**Pyrroline-5-carboxylate reductase (pycr1b), Danio rerio**

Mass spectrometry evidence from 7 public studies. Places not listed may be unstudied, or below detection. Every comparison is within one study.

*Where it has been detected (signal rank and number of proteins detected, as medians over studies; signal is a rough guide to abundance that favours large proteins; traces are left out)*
  embryo	no. 600 of 3800 (3 studies, 540 to 1900)
  PAC2 cells	no. 1200 of 6400 (1 study)
  endothelial cells	no. 720 of 2000 (1 study)
  larval trunk	no. 1900 of 5700 (1 study)
  liver	no. 2300 of 5200 (1 study)